Title: Equus caballus PPAT, Amidophosphoribosyltransferase [A0A3Q2HYL9]

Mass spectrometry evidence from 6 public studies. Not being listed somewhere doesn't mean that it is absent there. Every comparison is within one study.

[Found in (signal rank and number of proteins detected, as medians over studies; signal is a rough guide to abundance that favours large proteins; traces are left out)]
  superficial digital flexor tendon	#1500 of 4600 (1 study)
  common digital extensor tendon	#1500 of 3800 (1 study)
  deep digital flexor tendon	#1600 of 3900 (1 study)
  myofibroblasts	#1700 of 3200 (1 study)
  endometrium	#1400 of 2000 (1 study)
  left atrium	#1700 of 3100 (3 studies, 1600 to 2600)
  left ventricle	#1900 of 3600 (2 studies, 1200 to 2600)
  right atrium	#2100 of 3900 (2 studies, 1400 to 2700)
  right ventricle	#2600 of 4600 (1 study)